# 14-3-3 protein theta (A0A7N9DCE6) in Macaca fascicularis

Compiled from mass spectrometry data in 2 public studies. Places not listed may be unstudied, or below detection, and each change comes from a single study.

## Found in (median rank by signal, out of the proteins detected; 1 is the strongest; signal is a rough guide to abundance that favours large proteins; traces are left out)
spinal cord  #180 of 5200 (1 study)
cerebral cortex  #190 of 5300 (1 study)

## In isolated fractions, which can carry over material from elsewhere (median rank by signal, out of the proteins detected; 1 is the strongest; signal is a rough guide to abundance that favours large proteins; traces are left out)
cerebral cortex, synaptosomes  #410 of 7900 (1 study)